# surA Chaperone SurA in Bordetella pertussis

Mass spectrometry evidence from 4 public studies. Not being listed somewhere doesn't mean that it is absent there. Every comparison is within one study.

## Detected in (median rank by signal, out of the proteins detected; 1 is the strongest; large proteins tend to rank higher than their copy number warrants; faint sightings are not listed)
  cultured cells | #360 of 1500 (4 studies, 74 to 810)

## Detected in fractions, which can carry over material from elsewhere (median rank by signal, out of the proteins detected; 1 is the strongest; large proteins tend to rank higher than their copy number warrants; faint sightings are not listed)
  cultured cells, culture medium | #75 of 710 (1 study)

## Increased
  TCA-precipitated culture supernatant of Bordetella pertussis Tohama I grown in Stainer-Scholte medium | JN1 rplN 5'-UTR mutant vs wild type | 1.6-fold (n=3)